== Nrp2 (Neuropilin-2) in Rattus norvegicus [O35276] ==

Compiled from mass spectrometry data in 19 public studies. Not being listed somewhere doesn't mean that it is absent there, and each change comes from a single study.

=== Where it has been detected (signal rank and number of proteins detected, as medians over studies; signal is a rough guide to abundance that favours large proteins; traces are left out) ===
- bone marrow mesenchymal stromal cells	rank 2000 of 7300 (1 study)
- C6 cells	rank 900 of 1300 (1 study)
- medial amygdala	rank 2000 of 4500 (1 study)
- lateral septum	rank 1900 of 3800 (1 study)
- hippocampus	rank 2600 of 5200 (6 studies, 2100 to 3600)
- heart primordium	rank 3400 of 7200 (1 study)
- brain	rank 3000 of 5700 (2 studies, 2000 to 4100)
- NR8383 cells	rank 3100 of 6000 (1 study)
- cortical neurons	rank 2800 of 4700 (1 study)
- frontal cortex	rank 4100 of 6700 (1 study)
- spinal cord	rank 4200 of 6900 (2 studies, 4100 to 4400)

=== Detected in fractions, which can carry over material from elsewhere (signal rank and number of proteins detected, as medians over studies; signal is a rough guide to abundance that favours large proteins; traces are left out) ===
- L6 myoblasts, membranes	rank 180 of 6200 (1 study)
- C6 cells, culture medium	rank 170 of 630 (1 study)

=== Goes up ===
- rat alveolar macrophage NR8383 cells; iE-DAP (24 h) vs untreated: 1.8-fold (n=4)

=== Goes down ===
- membrane-enriched fraction of rat L6 myoblast cell line differentiated into myotubes; 1 day of differentiation vs undifferentiated myoblasts: 1.6-fold (n=3)
- membrane-enriched fraction of rat L6 myoblast cell line differentiated into myotubes; 3 days of differentiation vs undifferentiated myoblasts: 2.1-fold (n=3)
- membrane-enriched fraction of rat L6 myoblast cell line differentiated into myotubes; 7-day myotubes vs undifferentiated myoblasts: 2.3-fold (n=3)